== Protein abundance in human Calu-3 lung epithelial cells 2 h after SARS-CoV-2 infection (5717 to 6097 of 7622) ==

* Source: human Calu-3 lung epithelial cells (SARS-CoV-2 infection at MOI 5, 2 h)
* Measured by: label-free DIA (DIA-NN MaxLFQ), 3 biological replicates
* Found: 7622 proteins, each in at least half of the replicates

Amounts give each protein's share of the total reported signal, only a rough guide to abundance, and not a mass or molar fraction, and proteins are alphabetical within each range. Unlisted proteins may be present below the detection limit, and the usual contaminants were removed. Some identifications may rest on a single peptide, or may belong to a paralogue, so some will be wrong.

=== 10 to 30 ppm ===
* C18orf32 [Q8TCD1]
* CRYBG2 [Q8N1P7]
* CRYL1 [Q9Y2S2]
* ERCC1 [P07992]
* FHIT [P49789]
* HPF1 [Q9NWY4]
* IFT172 [Q9UG01]
* IGSF3 [O75054]
* LIPH [Q8WWY8]
* MBTPS2 [O43462]
* MED16 [Q9Y2X0]
* ORC1 [Q13415]
* PEDS1 [A5PLL7]
* PERP [Q96FX8]
* PGAP2 [Q9UHJ9]
* PPP1R3F [Q6ZSY5]
* PPP2R1B [P30154]
* PTGFRN [Q9P2B2]
* R3HDM2 [Q9Y2K5]
* SEMA4B [Q9NPR2]
* SH3BP5L [Q7L8J4]
* SLC35A1 [P78382]
* SPATA20 [Q8TB22]
* SRGAP1 [Q7Z6B7]
* SULF2 [Q8IWU5]
* TAPT1 [Q6NXT6]
* TLCD4 [Q96MV1]
* TUBGCP3 [Q96CW5]
* TYW5 [A2RUC4]
* WWOX [Q9NZC7]
* YEATS2 [Q9ULM3]
* ZFP36L2 [P47974]
* ZWINT [O95229]

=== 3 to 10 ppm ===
* ABCB1 [P08183]
* ABCC4 [O15439]
* ABHD17C [Q6PCB6]
* ABHD2 [P08910]
* ACE2 [Q9BYF1]
* ACOT11 [Q8WXI4]
* ACTMAP [Q5BKX5]
* ADA [P00813]
* ADAM8 [P78325]
* ADCK5 [Q3MIX3]
* ANAPC10 [Q9UM13]
* ANAPC13 [Q9BS18]
* ANGEL2 [Q5VTE6]
* AP3M2 [P53677]
* AP4M1 [O00189]
* AREG [P15514]
* ARFRP1 [Q13795]
* ARG2 [P78540]
* ARHGEF10L [Q9HCE6]
* ATF6 [P18850]
* ATF6B [Q99941]
* ATP11B [Q9Y2G3]
* AUH [Q13825]
* AVPR1B [P47901]
* B3GLCT [Q6Y288]
* BAZ1A [Q9NRL2]
* BCAP29 [Q9UHQ4]
* BLOC1S3 [Q6QNY0]
* BNIP2 [Q12982]
* BRAF [P15056]
* BRCA1 [P38398]
* BRMS1 [Q9HCU9]
* C12orf57 [Q99622]
* C12orf71 [A8MTZ7]
* C19orf47 [Q8N9M1]
* C1orf174 [Q8IYL3]
* C2orf69 [Q8N8R5]
* C7orf25 [Q9BPX7]
* CACTIN [Q8WUQ7]
* CAMK4 [Q16566]
* CAMKK2 [Q96RR4]
* CARD19 [Q96LW7]
* CASP1 [P29466]
* CAV2 [P51636]
* CBL [P22681]
* CBLB [Q13191]
* CBR3 [O75828]
* CBX8 [Q9HC52]
* CCDC186 [Q7Z3E2]
* CCDC91 [Q7Z6B0]
* CCND1 [P24385]
* CD82 [P27701]
* CDC20 [Q12834]
* CDC42EP2 [O14613]
* CDR2L [Q86X02]
* CDYL [Q9Y232]
* CENPF [P49454]
* CEP55 [Q53EZ4]
* CEP89 [Q96ST8]
* CES1P1 [Q9UKY3]
* CFAP36 [Q96G28]
* CHPT1 [Q8WUD6]
* CHTF18 [Q8WVB6]
* CIP2A [Q8TCG1]
* CLDN23 [Q96B33]
* CLEC16A [Q2KHT3]
* CLK3 [P49761]
* CLN5 [O75503]
* CLSTN1 [O94985]
* CNKSR1 [Q969H4]
* CNOT6L [Q96LI5]
* CNTNAP3B [Q96NU0]
* COMMD1 [Q8N668]
* CRYBG3 [Q68DQ2]
* CSNK1E [P49674]
* CSNK1G1 [Q9HCP0]
* CSNK1G3 [Q9Y6M4]
* CTDSPL [O15194]
* CTIF [O43310]
* CXCL16 [Q9H2A7]
* CYP2S1 [Q96SQ9]
* CYP4F11 [Q9HBI6]
* DAPK3 [O43293]
* DCAF5 [Q96JK2]
* DHRSX [Q8N5I4]
* DHX32 [Q7L7V1]
* DICER1 [Q9UPY3]
* DMTN [Q08495]
* DNAJC18 [Q9H819]
* DSCC1 [Q9BVC3]
* DTL [Q9NZJ0]
* DVL2 [O14641]
* DXO [O77932]
* DYNLT3 [P51808]
* ECHDC2 [Q86YB7]
* ECHDC3 [Q96DC8]
* EEF1E1 [O43324]
* EHF [Q9NZC4]
* ELMO2 [Q96JJ3]
* ELMSAN1 [A0A1C7CYX1]
* ELOVL7 [A1L3X0]
* EPN2 [O95208]
* ETFDH [Q16134]
* EXTL2 [Q9UBQ6]
* EYA3 [Q99504]
* FAM111A [Q96PZ2]
* FAM120B [Q96EK7]
* FBLL1 [A6NHQ2]
* FBLN1 [P23142]
* FBXW9 [Q5XUX1]
* FHIP1B [Q8N612]
* FHOD1 [Q9Y613]
* FIGNL1 [Q6PIW4]
* FPGT [O14772]
* FRMD8 [Q9BZ67]
* GABARAP [O95166]
* GALNT6 [Q8NCL4]
* GATM [P50440]
* GINS3 [Q9BRX5]
* GJB1 [P08034]
* GPNMB [Q14956]
* GPRASP2 [Q96D09]
* GTF3C6 [Q969F1]
* GTPBP2 [Q9BX10]
* GUCY1B1 [Q02153]
* GUF1 [Q8N442]
* HAUS4 [Q9H6D7]
* HDAC4 [P56524]
* HELLS [Q9NRZ9]
* HELZ [P42694]
* HEPH [Q9BQS7]
* HFE [Q30201]
* HLA-DPB1 [P04440]
* HLA-E [P13747]
* HOOK2 [Q96ED9]
* IFRD2 [Q12894]
* IFT80 [Q9P2H3]
* IKZF3 [Q9UKT9]
* ILRUN [Q9H6K1]
* ING5 [Q8WYH8]
* ISCA1 [Q9BUE6]
* ISG20L2 [Q9H9L3]
* ITM2C [Q9NQX7]
* ITSN1 [Q15811]
* JADE2 [Q9NQC1]
* JMJD1C [Q15652]
* JMJD4 [Q9H9V9]
* KAT2A [Q92830]
* KATNA1 [O75449]
* KCNK1 [O00180]
* KCNK5 [O95279]
* KDM5C [P41229]
* KLF16 [Q9BXK1]
* KLHL22 [Q53GT1]
* KLHL7 [Q8IXQ5]
* KTI12 [Q96EK9]
* LETMD1 [Q6P1Q0]
* LGALS7 [P47929]
* LGSN [Q5TDP6]
* LIN9 [Q5TKA1]
* LMBRD1 [Q9NUN5]
* LMBRD2 [Q68DH5]
* LPCAT2 [Q7L5N7]
* MACO1 [Q8N5G2]
* MAP2K6 [P52564]
* MAP3K20 [Q9NYL2]
* MAP3K7 [O43318]
* MAU2 [Q9Y6X3]
* MCOLN3 [Q8TDD5]
* MCUB [Q9NWR8]
* MED12 [Q93074]
* MED17 [Q9NVC6]
* MEF2D [Q14814]
* MEN1 [O00255]
* METTL14 [Q9HCE5]
* MFSD3 [Q96ES6]
* MGME1 [Q9BQP7]
* MGMT [P16455]
* MIB1 [Q86YT6]
* MIER1 [Q8N108]
* MKNK1 [Q9BUB5]
* MMRN2 [Q9H8L6]
* MTARC1 [Q5VT66]
* MTMR3 [Q13615]
* MTMR4 [Q9NYA4]
* MTRES1 [Q9P0P8]
* NCAPD3 [P42695]
* NCKIPSD [Q9NZQ3]
* NCOA3 [Q9Y6Q9]
* NCOA4 [Q13772]
* NDC80 [O14777]
* NDFIP1 [Q9BT67]
* NDUFAF1 [Q9Y375]
* NHEJ1 [Q9H9Q4]
* NKTR [P30414]
* NMT2 [O60551]
* NPRL3 [Q12980]
* NSL1 [Q96IY1]
* NSMCE3 [Q96MG7]
* NTAQ1 [Q96HA8]
* NUS1 [Q96E22]
* NUSAP1 [Q9BXS6]
* OFD1 [O75665]
* OR10J6P [Q8NGY7]
* OXR1 [Q8N573]
* PANK3 [Q9H999]
* PANX1 [Q96RD7]
* PARP10 [Q53GL7]
* PBX2 [P40425]
* PEAK1 [Q9H792]
* PGCKA1 [Q8IY42]
* PHF2 [O75151]
* PHKA1 [P46020]
* PHLDB2 [Q86SQ0]
* PIGP [P57054]
* PIK3R2 [O00459]
* PJA1 [Q8NG27]
* PNKD [Q8N490]
* PNMA2 [Q9UL42]
* PNPLA8 [Q9NP80]
* POLE [Q07864]
* POLR1H [Q9P1U0]
* POLR3D [P05423]
* POLR3F [Q9H1D9]
* POMGNT2 [Q8NAT1]
* POMK [Q9H5K3]
* PPP1R16A [Q96I34]
* PRDM2 [Q13029]
* PRKCG [P05129]
* PRR15L [Q9BU68]
* PRR36 [Q9H6K5]
* PRSS8 [Q16651]
* PRTFDC1 [Q9NRG1]
* PTCD2 [Q8WV60]
* PTPRA [P18433]
* RAB11FIP5 [Q9BXF6]
* RABGEF1 [Q9UJ41]
* RASSF7 [Q02833]
* RBPJ [Q06330]
* REPIN1 [Q9BWE0]
* RGS10 [O43665]
* RIC8B [Q9NVN3]
* RINT1 [Q6NUQ1]
* RNASEH1 [O60930]
* RNASEL [Q05823]
* RND3 [P61587]
* RNF2 [Q99496]
* RNF41 [Q9H4P4]
* RUFY2 [Q8WXA3]
* SBF2 [Q86WG5]
* SCAF11 [Q99590]
* SCNM1 [Q9BWG6]
* SECISBP2L [Q93073]
* SEPTIN6 [Q14141]
* SESN2 [P58004]
* SFXN4 [Q6P4A7]
* SIRPA [P78324]
* SIRT6 [Q8N6T7]
* SLBP [Q14493]
* SLC11A2 [P49281]
* SLC20A1 [Q8WUM9]
* SLC26A2 [P50443]
* SLC35E1 [Q96K37]
* SLC5A3 [P53794]
* SLC7A6OS [Q96CW6]
* SLPI [P03973]
* SMARCD1 [Q96GM5]
* SMC6 [Q96SB8]
* SMG7 [Q92540]
* SNX14 [Q9Y5W7]
* SORT1 [Q99523]
* SP1 [P08047]
* SPOUT1 [Q5T280]
* SRGAP2 [O75044]
* ST7 [Q9NRC1]
* STEAP2 [Q8NFT2]
* STEAP3 [Q658P3]
* STEEP1 [Q9H5V9]
* STK11IP [Q8N1F8]
* SVIP [Q8NHG7]
* SYK [P43405]
* SYTL4 [Q96C24]
* SZRD1 [Q7Z422]
* TACC2 [O95359]
* TADA3 [O75528]
* TAF12 [Q16514]
* TAF3 [Q5VWG9]
* TAF9 [Q16594]
* TARBP2 [Q15633]
* TBC1D13 [Q9NVG8]
* TBC1D2 [Q9BYX2]
* TBC1D20 [Q96BZ9]
* TBCK [Q8TEA7]
* TBPL1 [P62380]
* TCF12 [Q99081]
* TGS1 [Q96RS0]
* TLE5 [Q08117]
* TM7SF3 [Q9NS93]
* TMBIM6 [P55061]
* TMCC1 [O94876]
* TMEM131 [Q92545]
* TMEM168 [Q9H0V1]
* TMEM231 [Q9H6L2]
* TMPPE [Q6ZT21]
* TMPRSS4 [Q9NRS4]
* TNFAIP8 [O95379]
* TNFRSF12A [Q9NP84]
* TNRC18 [O15417]
* TOM1L2 [Q6ZVM7]
* TOPBP1 [Q92547]
* TOR3A [Q9H497]
* TPO [P07202]
* TPRG1L [Q5T0D9]
* TRPM4 [Q8TD43]
* TSEN54 [Q7Z6J9]
* TSPAN31 [Q12999]
* TTC6 [G3V3A5]
* TUT1 [Q9H6E5]
* TYMS [P04818]
* UAP1L1 [Q3KQV9]
* UBA7 [P41226]
* UBE2E1 [P51965]
* UBE2G1 [P62253]
* UBR3 [Q6ZT12]
* UGT1A1 [P22309]
* UGT8 [Q16880]
* UMAD1 [C9J7I0]
* UPRT [Q96BW1]
* UQCC5 [Q8WVI0]
* UQCR11 [O14957]
* URGCP [Q8TCY9]
* UTP11 [Q9Y3A2]
* VAMP3 [Q15836]
* VPS35L [Q7Z3J2]
* VTCN1 [Q7Z7D3]
* WNK2 [Q9Y3S1]
* XPC [Q01831]
* XYLB [O75191]
* ZC3H13 [Q5T200]
* ZCCHC10 [Q8TBK6]
* ZCCHC17 [Q9NP64]
* ZCCHC2 [Q9C0B9]
* ZCCHC9 [Q8N567]
* ZCRB1 [Q8TBF4]
* ZDHHC17 [Q8IUH5]
* ZNF281 [Q9Y2X9]
* ZNF532 [Q9HCE3]
* ZSWIM8 [A7E2V4]